# Apigenin

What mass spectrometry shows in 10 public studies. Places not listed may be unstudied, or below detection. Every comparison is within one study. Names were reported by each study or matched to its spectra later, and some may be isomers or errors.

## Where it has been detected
  cecal contents (Mus musculus); 3 studies
  feces (Homo sapiens); 1 study
  cecal contents (Mus musculus with Clostridioides difficile); 1 study
  feces (Mus musculus); 1 study
  cecum (Mus musculus with Escherichia coli); 1 study
  cecum (Mus musculus); 1 study
  stomach contents (Mus musculus); 1 study
  proximal small intestine contents (Mus musculus); 1 study
  mid small intestine contents (Mus musculus); 1 study
  distal small intestine contents (Mus musculus); 1 study
  colon contents (Mus musculus); 1 study
  edible part (Ocimum basilicum); 1 study
  edible part (Olea europaea); 1 study
  flag leaf (Oryza sativa); 1 study
  leaf (Oryza sativa); 1 study
  feces (microbial community with Homo sapiens); 1 study

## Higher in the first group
  30 h after C. difficile challenge vs before challenge [cecal content of cefoperazone-treated adult C57BL/6 mice]: 4.2-fold (n=7)
  amoxicillin vs vehicle [luminal contents of the cecum of C57BL/6 mice]: 4.9-fold (n=6)
  amoxicillin vs vehicle [luminal contents of the colon of C57BL/6 mice]: 3.4-fold (n=5)

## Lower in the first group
  week 4 vs week 1 after diagnosis [stool of people with primary Clostridioides difficile infection]: 4.3-fold (n=36)